== TurboID proximity labeling of MSTR-1 (F22D6.2) in Caenorhabditis elegans L4 larvae ==

The worm protein MSTR-1, encoded by F22D6.2, was fused to TurboID, an engineered biotin ligase that attaches biotin to proteins within a few nanometres of the fusion in living animals. Transgenic worms and wild-type N2 worms without TurboID were grown to the L4 larval stage at 25 °C on OP50 bacteria, which supply biotin. Biotinylated proteins were then captured on streptavidin and identified by mass spectrometry. The N2 pull-downs show naturally biotinylated proteins and background binding to the beads, so proteins enriched over them are candidates that were near MSTR-1.

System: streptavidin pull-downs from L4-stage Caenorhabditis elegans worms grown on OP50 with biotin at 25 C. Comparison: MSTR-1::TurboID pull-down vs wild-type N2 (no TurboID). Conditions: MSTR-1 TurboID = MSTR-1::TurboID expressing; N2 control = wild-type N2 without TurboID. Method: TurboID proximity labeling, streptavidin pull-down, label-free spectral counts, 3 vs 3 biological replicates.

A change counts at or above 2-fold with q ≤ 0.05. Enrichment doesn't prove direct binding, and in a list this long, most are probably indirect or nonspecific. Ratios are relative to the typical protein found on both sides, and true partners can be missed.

Of 1376 proteins compared, 147 were enriched.

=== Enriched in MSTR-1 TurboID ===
• lea-1, Plant Late Embryo Abundant (LEA) related [H2FLL1] [150-fold, 3/3 agree]
• nucl-1, Nucleolin homolog 1 [O45181] [46-fold, 3/3 agree]
• ketn-1, Kettin homolog [V6CLP5] [40-fold, 3/3 agree]
• clik-1, CaLponIn-liKe proteins [Q23050] [28-fold, 3/3 agree]
• gyf-1, GYF domain-containing protein gyf-1 [Q09237] [25-fold, 3/3 agree]
• metr-1, Probable methionine synthase [Q09582] [22-fold, 3/3 agree]
• unc-87, Protein unc-87 [P37806] [20-fold, 3/3 agree]
• dnj-11, DnaJ homolog subfamily C member 2 [Q94216] [18-fold, 3/3 agree]
• WormBase:WBGene00013859, 63 kDa sperm flagellar membrane protein [G5EBP5] [16-fold, 3/3 agree]
• WormBase:WBGene00009888, Nucleolar protein 16 [A0A4V0IKJ7] [16-fold, 3/3 agree]
• unc-15, Paramyosin [P10567] [15-fold, 3/3 agree]
• F07F6.4, Uncharacterized protein F07F6.4 [Q09531] [14-fold, 3/3 agree]
• unc-44, AO66 ankyrin [Q17490] [14-fold, 3/3 agree]
• fln-2, FiLamiN (Actin binding protein) homolog [D0VWL6] [13-fold, 3/3 agree]
• WormBase:WBGene00019157, RRM domain-containing protein [H2L0A8] [11-fold, 3/3 agree]
• WormBase:WBGene00015464, Mannose-6-phosphate isomerase [O16315] [9.6-fold, 3/3 agree]
• ifb-2, Intermediate filament protein ifb-2 [Q19286] [9.5-fold, 3/3 agree]
• rps-21, Small ribosomal subunit protein eS21 [P49197] [8.8-fold, 3/3 agree]
• car-1, Protein LSM14 homolog car-1 [Q9XW17] [8-fold, 3/3 agree]
• tpp-2, Tripeptidyl-peptidase 2 [Q09541] [7.8-fold, 3/3 agree]
• tnt-2, TropoNin T [Q7Z072] [7.5-fold, 3/3 agree]
• ctps-1, CTP synthase [G5EC98] [7-fold, 3/3 agree]
• hip-1, TPR_REGION domain-containing protein [G5EE04] [6.9-fold, 3/3 agree]
• enol-1, Enolase [Q27527] [6.9-fold, 3/3 agree]
• txl-1, ThioredoXin-Like [G5EES9] [6.3-fold, 3/3 agree]
• larp-1, La-related protein 1 [D5MCN2] [6.3-fold, 3/3 agree]
• sftb-1, SF3b1 domain-containing protein [G5EEQ8] [6.3-fold, 3/3 agree]
• anc-1, Nuclear anchorage protein 1 [Q9N4M4] [6.3-fold, 3/3 agree]
• pgl-1, Guanyl-specific ribonuclease pgl-1 [Q9TZQ3] [6.1-fold, 3/3 agree]
• vgln-1, ViGiLN homolog [Q17832] [5.7-fold, 3/3 agree]
• let-805, Myotactin form B [Q9UB28] [5.3-fold, 3/3 agree]
• WormBase:WBGene00021930, FH2 domain-containing protein [Q9N362] [4.9-fold, 3/3 agree]
• rskn-2, Putative ribosomal protein S6 kinase alpha-2 [Q18846] [4.9-fold, 3/3 agree]
• rplp-0, Large ribosomal subunit protein uL10 [Q93572] [4.5-fold, 3/3 agree]
• sars-1, Probable serine--tRNA ligase, cytoplasmic [Q18678] [4.4-fold, 3/3 agree]
• pes-9, M20_dimer domain-containing protein [O18000] [4.1-fold, 3/3 agree]
• gln-3, Glutamine synthetase [Q9U307] [3.7-fold, 3/3 agree]
• pck-2, Phosphoenolpyruvate carboxykinase (GTP) [O02286] [3.4-fold, 3/3 agree]
• uba-1, UBA_e1_C domain-containing protein [Q27481] [3.2-fold, 3/3 agree]
• WormBase:WBGene00012326, Glutamine amidotransferase type-2 domain-containing protein [K8F7V7] [3-fold, 3/3 agree]
• ampd-1, AMP deaminase [A0A2C9C377] [2.6-fold, 3/3 agree]
• hsp-1, Heat shock protein hsp-1 [P09446] [2.4-fold, 3/3 agree]
• erm-1, Moesin/ezrin/radixin homolog 1 [G5EBK3] [2.3-fold, 3/3 agree]

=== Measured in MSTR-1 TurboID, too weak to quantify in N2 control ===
• erfa-3, Tr-type G domain-containing protein [O45622] [3/3 replicates]
• xrn-1, 5'-3' exoribonuclease 1 [Q9BHK7] [3/3 replicates]
• itsn-1, ITSN (Intersectin) family [A0A0K3AS36] [3/3 replicates]
• mog-4, Probable pre-mRNA-splicing factor ATP-dependent RNA helicase mog-4 [O45244] [3/3 replicates]
• ZK1307.1, Uncharacterized protein ZK1307.1 [Q09359] [3/3 replicates]
• alh-11, Aldedh domain-containing protein [Q20352] [3/3 replicates]
• frm-4, FERM domain-containing protein [H2KYZ7] [3/3 replicates]
• F46F11.1, Inositol hexakisphosphate and diphosphoinositol-pentakisphosphate kinase [P91309] [3/3 replicates]
• npp-9, Nuclear Pore complex Protein [Q86G90] [3/3 replicates]
• rpn-11, 26S proteasome non-ATPase regulatory subunit 14 [O76577] [3/3 replicates]
• pqn-22, ZM domain-containing protein [H2KZA3] [3/3 replicates]
• ifo-1, Intermediate Filament Organize [Q20330] [3/3 replicates]
• spd-5, Spindle-defective protein 5 [P91349] [3/3 replicates]
• cash-1, WD_REPEATS_REGION domain-containing protein [A0A486WY88] [3/3 replicates]
• gpch-1, G patch domain-containing protein 1 homolog [Q21827] [3/3 replicates]
• sna-2, Small Nuclear RNA (snRNA) Associated protein [Q94050] [3/3 replicates]
• hpo-34, ZM domain-containing protein [K8FDY0] [3/3 replicates]
• tag-273, LIM zinc-binding domain-containing protein [A0A061AD47] [3/3 replicates]
• usp-14, Ubiquitin carboxyl-terminal hydrolase 14 [Q17361] [3/3 replicates]
• rpt-4, Probable 26S proteasome regulatory subunit 10B [O17071] [3/3 replicates]
• sec-6, Exocyst complex component 3 [Q19262] [3/3 replicates]
• rpn-13, Proteasomal ubiquitin receptor ADRM1 homolog [Q09289] [3/3 replicates]
• czw-1, Centromere/kinetochore protein zw10 homolog [Q19642] [3/3 replicates]
• WormBase:WBGene00018221, Uncharacterized protein [O16266] [3/3 replicates]
• WormBase:WBGene00020732, Aggrecan core protein [H2KZS2] [3/3 replicates]
• glh-4, ATP-dependent RNA helicase glh-4 [O76743] [3/3 replicates]
• WormBase:WBGene00021813, SAP domain-containing protein [Q9N3G0] [3/3 replicates]
• deb-1, Vinculin [P19826] [3/3 replicates]
• nap-1, Nucleosome Assembly Protein [Q19007] [3/3 replicates]
• alx-1, Apoptosis-linked gene 2-interacting protein X 1 [P34552] [3/3 replicates]
• pat-12, Protein pat-12 [Q95QA6] [3/3 replicates]
• npp-16, Nuclear pore complex protein npp-16 [Q7K6X4] [3/3 replicates]
• cap-2, F-actin-capping protein subunit beta [P34686] [3/3 replicates]
• usp-48, Ubiquitin carboxyl-terminal hydrolase usp-48 [G5ECC7] [3/3 replicates]
• ppm-1.G, Protein phosphatase ppm-1.G [P49595] [3/3 replicates]
• npp-14, Nuclear pore complex protein 14 [Q17602] [3/3 replicates]
• WormBase:WBGene00010500, Arf-GAP domain-containing protein [P90904] [3/3 replicates]
• let-526, ARID domain-containing protein [J7SA49] [3/3 replicates]
• gsnl-1, Gelsolin-like protein 1 [Q21253] [3/3 replicates]
• mdt-4, Mediator of RNA polymerase II transcription subunit 4 [Q23523] [3/3 replicates]
• cdc-48.2, Transitional endoplasmic reticulum ATPase homolog 2 [P54812] [3/3 replicates]
• WormBase:WBGene00017855, Small-subunit processome [P91280] [3/3 replicates]
• mask-1, Ankyrin repeat and KH domain-containing protein mask-1 [Q21920] [3/3 replicates]
• atx-2, Ataxin-2 homolog [G5ED29] [3/3 replicates]
• tap-1, TGF-beta-activated kinase 1 and MAP3K7-binding protein 1 [G5EEM6] [3/3 replicates]
• B0280.9, U3 small nucleolar RNA-associated protein 18 homolog [P42000] [3/3 replicates]
• WormBase:WBGene00007811, CHK domain-containing protein [O17621] [3/3 replicates]
• T27F2.1, Uncharacterized protein T27F2.1 [Q22836] [3/3 replicates]
• npp-7, Nuclear Pore complex Protein [P91457] [3/3 replicates]
• rpt-5, 26S protease regulatory subunit 6A [O76371] [3/3 replicates]
• fkb-6, Peptidylprolyl isomerase [O45418] [3/3 replicates]
• WormBase:WBGene00019719, Expressed conserved protein [H2L0G8] [3/3 replicates]
• gei-15, GEX Interacting protein [G4SI07] [3/3 replicates]
• WormBase:WBGene00009521, SRP54 domain-containing protein [G4RYA5] [3/3 replicates]
• tbc-2, TBC (Tre-2/Bub2/Cdc16) domain family [Q23419] [3/3 replicates]
• sta-1, Signal transducer and activator of transcription 1 [Q9NAD6] [3/3 replicates]
• faah-3, Amidase domain-containing protein [O45089] [3/3 replicates]
• nhl-2, NHL (Ring finger b-box coiled coil) domain containing [Q19818] [3/3 replicates]
• WormBase:WBGene00044989, SH3 domain-containing GRB2-like protein [G5ECK4] [3/3 replicates]
• hsr-9, Protein hsr-9 [Q7JKP6] [3/3 replicates]
• WormBase:WBGene00012359, Arf-GAP domain-containing protein [O18181] [3/3 replicates]
• copz-1, Probable coatomer subunit zeta [O17901] [3/3 replicates]
• ufd-3, Ubiquitin fusion degradation protein 3 homolog [G5EES6] [3/3 replicates]
• sgk-1, Serine/threonine-protein kinase sgk-1 [Q2PJ68] [3/3 replicates]
• alp-1, ALP/Enigma encoding [G5EFL5] [3/3 replicates]
• comt-3, Catechol-O-MethylTransferase family [Q965W3] [3/3 replicates]
• rpn-8, MPN domain-containing protein [O61792] [3/3 replicates]
• snap-29, Soluble NSF attachment protein 29 [P83351] [3/3 replicates]
• pqn-59, Prion-like (glutamine/asparagine-rich) domain bearing protein pqn-59 [O61708] [3/3 replicates]
• ubh-4, Ubiquitin carboxyl-terminal hydrolase ubh-4 [Q09444] [3/3 replicates]
• glh-1, ATP-dependent RNA helicase glh-1 [P34689] [3/3 replicates]
• baz-2, Bromodomain adjacent to zinc finger domain protein 2 [Q23590] [3/3 replicates]
• WormBase:WBGene00004824, RPAP1_N domain-containing protein [H2L086] [3/3 replicates]
• hum-1, Heavy chain, Unconventional Myosin [Q19901] [3/3 replicates]
• vig-1, HABP4_PAI-RBP1 domain-containing protein [H2KYR1] [3/3 replicates]
• unc-25, Glutamic acid decarboxylase [G5EDB7] [3/3 replicates]
• acbp-3, Acyl-CoA-binding protein homolog 3 [Q20507] [3/3 replicates]
• T20B12.7, Anamorsin homolog [P41847] [3/3 replicates]
• alh-1, Aldedh domain-containing protein [Q20780] [3/3 replicates]
• hmg-3, FACT complex subunit ssrp1-B [O01683] [3/3 replicates]
• cct-5, T-complex protein 1 subunit epsilon [P47209] [3/3 replicates]
• let-418, Protein let-418 [G5EBZ4] [3/3 replicates]
• hecd-1, E3 ubiquitin-protein ligase hecd-1 [V6CLA2] [3/3 replicates]
• WormBase:WBGene00018522, AMPK1_CBM domain-containing protein [H2L049] [3/3 replicates]
• tth-1, Thymosin beta [O17389] [3/3 replicates]
• cas-1, Adenylyl cyclase-associated protein [Q95YA9] [3/3 replicates]
• eif-3.j, Eukaryotic Initiation Factor [Q9XWP7] [3/3 replicates]
• WormBase:WBGene00021943, SHSP domain-containing protein [A0A1I6CMC9] [3/3 replicates]
• maph-1.1, Microtubule-associated protein homolog maph-1.1 [P91859] [3/3 replicates]
• hcp-1, HoloCentric chromosome binding Protein [O76447] [3/3 replicates]
• F13E6.1, Uncharacterized protein F13E6.1 [P55326] [3/3 replicates]
• dbn-1, DreBriN 1/DreBriN-like (Where Drebrin is from Developmentally REgulated BRaIN protein) family homolog [Q9XUT0] [3/3 replicates]
• iffb-1, Eukaryotic translation initiation factor 5B [G5EGT7] [3/3 replicates]
• dnj-16, J domain-containing protein [C1P627] [3/3 replicates]
• ymel-1, ATP-dependent zinc metalloprotease YME1 homolog [P54813] [3/3 replicates]
• WormBase:WBGene00012875, Chitin-binding type-2 domain-containing protein [G5EDA8] [3/3 replicates]
• rsd-3, ENTH domain-containing protein [Q18453] [3/3 replicates]
• ifb-1, Intermediate filament protein ifb-1 [Q19289] [3/3 replicates]
• gtbp-1, Ras GTPase-activating protein-binding protein gtbp-1 [Q21351] [3/3 replicates]
• WormBase:WBGene00011560, ANK_REP_REGION domain-containing protein [Q22290] [3/3 replicates]
• 3E324, WD repeat-containing protein 55 [G5EEZ4] [3/3 replicates]
• dct-16, DAF-16/FOXO Controlled, germline Tumor affecting [Q9XX57] [3/3 replicates]
• WormBase:WBGene00010357, NLPC_P60 domain-containing protein [G5EFE3] [3/3 replicates]
• WormBase:WBGene00009565, Bucentaur [P90867] [3/3 replicates]

The tagged bait construct is among the most strongly enriched entries, which confirms that labeling worked. Alongside it are several body-wall muscle sarcomere and attachment proteins (kettin, paramyosin, UNC-87, troponin T, CLIK-1, filamin), plus nucleolar and RNA-processing factors such as nucleolin NUCL-1, CAR-1 and XRN-1. Proximity labeling marks neighbours rather than proven direct binders, and the proteins recovered also reflect the tissues in which the fusion is expressed.